I79_005285 (NADH dehydrogenase [ubiquinone] 1 alpha subcomplex subunit 10, mitochondrial) in Cricetulus griseus

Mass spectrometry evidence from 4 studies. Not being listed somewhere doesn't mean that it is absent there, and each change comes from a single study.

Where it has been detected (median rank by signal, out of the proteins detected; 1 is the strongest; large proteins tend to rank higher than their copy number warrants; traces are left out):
CHO-K1GS cells [no. 630 of 4700 (1 study)]
CHO-K1 cells [no. 1300 of 4400 (3 studies, 930 to 2500)]

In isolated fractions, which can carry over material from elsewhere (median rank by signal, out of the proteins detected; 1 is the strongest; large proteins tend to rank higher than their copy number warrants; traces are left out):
CHO cells, subcellular fractions pooled [no. 1200 of 4600 (1 study)]